# Nt5m (5',3'-nucleotidase, mitochondrial) in Rattus norvegicus [D4A5J2]

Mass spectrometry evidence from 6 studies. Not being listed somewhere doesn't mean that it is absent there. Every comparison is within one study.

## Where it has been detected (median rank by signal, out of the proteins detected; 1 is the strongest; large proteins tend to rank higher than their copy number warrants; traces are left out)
spinal cord	no. 3400 of 7100 (1 study)
heart	no. 4300 of 6500 (2 studies, 4200 to 4400)
frontal cortex	no. 4500 of 6700 (1 study)
hippocampus	no. 5400 of 8900 (2 studies, 5300 to 5500)